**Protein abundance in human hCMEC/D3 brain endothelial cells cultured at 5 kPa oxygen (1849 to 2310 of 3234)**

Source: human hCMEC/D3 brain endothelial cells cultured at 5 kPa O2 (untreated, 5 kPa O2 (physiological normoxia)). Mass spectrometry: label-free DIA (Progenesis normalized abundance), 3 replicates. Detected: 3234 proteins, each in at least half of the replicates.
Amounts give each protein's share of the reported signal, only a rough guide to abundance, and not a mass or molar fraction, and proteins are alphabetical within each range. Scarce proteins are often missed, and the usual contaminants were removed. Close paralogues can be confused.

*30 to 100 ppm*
A0A0B4J269 (Tubulin beta-3 chain); A0A8I5KQD8 (FERM domain-containing protein); A0AAG2TVE0 (Ig-like domain-containing protein); AACS; ABCA7; ACACB; ACBD3; ADAMTS9; ADGRE5; ADPGK.
AEBP2; AFDN; AGFG1; AHCTF1; AIMP2; AK4; AKAP9; ALDH1B1; ALDOB; ANKRD20A1.
ANKRD26; ANKRD28; AP3M1; APLP2; APPL2; ARFGEF1; ARHGAP35; ARHGEF28; ARL3; ARL8B.
ATM; ATP2A3; ATP2B1; ATP4A; ATP5F1C; ATP8B1; ATXN1; ATXN10; BEND3; BLTP3A.
BLVRB; BST2; BTF3; BTF3L4; BUB1B; BZW1; C1orf94; CABP5; CAP2; CAPZB.
CBFA2T2; CCDC150; CCDC171; CCDC66; CCNB2; CD59; CD82; CDC14A; CDC23; CDC42.
CDK5; CDKN2A/CDKN2B; CECR2; CEMIP2; CENPF; CEP135; CEP170; CEP89; CFH; CFLAR.
CGN; CHAF1B; CHAMP1; CHD2; CHD6; CHMP5; CHTOP; CIAPIN1; CLASP1; CLINT1.
CNBP; CNOT2; CNRIP1; COBLL1; COL13A1; COL4A2; COL8A1; COPE; COPS4; COQ6.
CPD; CPNE1; CPNE2; CPNE3; CPNE8; CRYZ; CUL5; CYP4Z1/CYP4Z2P; DAPK1; DCTN4.
DDT/DDTL; DDX18; DDX6; DECR1; DENND2B; DFFA; DGKA; DHRS7; DHX57; DHX8.
DNAH12; DNAJB11; DNAJB7; DNAJC14; DNAJC9; DNTTIP1; DOP1B; DRG2; DUSP23; DYNLT1.
ECHDC1; ECPAS; EDIL3; EGFR; EIF5; EIF6; EMC2; ENO3; EPB41L3; ERAL1.
ERAP2; ERBIN; ERCC6L2; ERF; ERLIN2; ERMN; ERMP1; EXD1; EXOC4; EXOC8.
EXOSC3; FAM114A1; FAM184A; FAM186A; FARSA; FDFT1; FECH; FGD4; FHL2; FIBCD1.
FKBP8; FLT4; FTSJ3; FUBP1; GAK; GARRE1; GATAD2B; GBA1; GDAP1L1; GGT7.
GINS3; GLCE; GLS; GMPPA; GNAT2; GOLGA5; GPAM; GRB14; GRIN3A; GRWD1.
GSR; GUCY1A1; GVINP1; GYG1; H0Y858 (Toll-like receptor 9); H1-4/H1-1; H6PD; HDHD5; HINT1; HK2.
HLA-E; HMMR; HNRNPD; HNRNPH1; HS1BP3; HSPA2; HSPA6; IFITM1; IKBKB; IL11RA.
IL12RB2; IMPDH2; INTS9; IST1; ITGAM; JMJD1C; KAT6B; KAT7; KDM2B; KIF5C.
KLC2; KPNA3; KRT19; LACTB2; LAMC3; LAMTOR3; LARP1; LARS1; LNPK; LRRC47.
MAD1L1; MAGT1; MAPK4; MAT2B; ME1; MELTF; MEPE; METTL15P1; MFAP1; MFN2.
MIF; MMAB; MMP13; MMS19; MOB4; MPP4; MRE11; MRI1; MRPL28; MRPS27.
MSH2; MST1R; MTCL2; MTHFD2; MTMR12; MTMR14; MYG1; MYH16; MYH4; MYL6.
MYO15A; MYO5A; MYO5B; MYT1L; N4BP2L2; NAA15; NADK2; NAE1; NAPRT; NCBP1.
NDUFA4; NDUFS1; NDUFS2; NEB; NEFH; NEIL2; NEK7/NEK6; NES; NFKB1; NHLRC2.
NIPSNAP3A; NR3C1; NRBP1; NSDHL; NUCB2; NUMB; NUP107; NUP62; NUP88; OASL.
OBSL1; OGFR; P3H1; PALD1; PAPOLA; PARK7; PAXIP1; PBXIP1; PC; PCK2.
PCYT2; PDCD4; PDE10A; PDP1; PDPR; PDS5A; PEX14; PGLS; PHF3; PHF6.
PI4K2B; PI4KA; PIGT; PITPNM1; PITRM1; PLCB1; PLD1; PLSCR1; PMM2; POGLUT3.
POGZ; POLD3; POLDIP3; POLI; POLR2C; POR; POTEKP; PPFIA1; PPFIBP2; PPP1CB.
PPP4C; PPP4R4; PREP; PRKAR1A; PRKCI; PRP4K; PRUNE2; PSMA2; PSMA3; PSMD14.
PSMD9; PTBP2; PTK6; PTPN12; PTPN13; PTPRE; PTX3; PWWP4; PXDN; PYHIN1.
PYM1; RAB11FIP1; RAB33B; RAB39A; RAB3GAP2; RARS2; RBBP4; RBL2; RBM12; RBM12B.
RCN2; REV3L; RHOA; RIF1; RPA2; RPS10/RPS10P5; RPS23; RPS27; RRAD; RRP7A/RRP7BP.
RRS1; SACM1L; SCAMP3; SCFD1; SDCBP; SEC24D; SELENBP1; SERPINI1; SETD2; SF3B4.
SFN; SFXN1; SH3GL1; SHROOM2; SLC12A6; SLC25A13; SLC25A4; SLC2A1; SLC35B2; SLC39A7.
SLFN11; SMAD4; SMAD9/SMAD3; SMARCA2; SMARCA4; SMU1; SNCG; SNRNP40; SNTB2; SNX2.
SOD2; SOS1; SPATS2; SPC25; SPCS2; SPTLC2; SRPK3; STIM1; STK10; STK3.
STRN; SUPT5H; TACC1; TAPBP; TARS3; TAX1BP3; TBC1D5; TBCB; TBL2; TCF7L2.
TDRD3; TFAM; TFG; TG; TGOLN2; THBS1; THEM6; THOC6; THYN1; TIAL1.
TMED5; TMTC3; TNIK; TOMM22; TOR1AIP2; TPP1; TRAF3IP3; TRIM22; TRIM32; TRPV1.
TRPV2; TTLL12; TUBB4A; TWF2; TXNDC17; TXNL1; TYMP; UBA6; UBAP2; UBE2L3/UBE2L5.
UBQLN2; UBQLN4; UBR1; UBR5; UHRF1; UHRF2; UMPS; UNC13B; UNC45A; USP18.
USP39; USP45; UTP15; VAMP2; VAMP3; VBP1; VPS29; VPS51; WARS1; WASHC5.
WBP11; WDR3; WDR46; WDR59; WDR77; WSB2; WWC2; XAB2; ZFC3H1; ZNF462.
ZNF638; ZW10.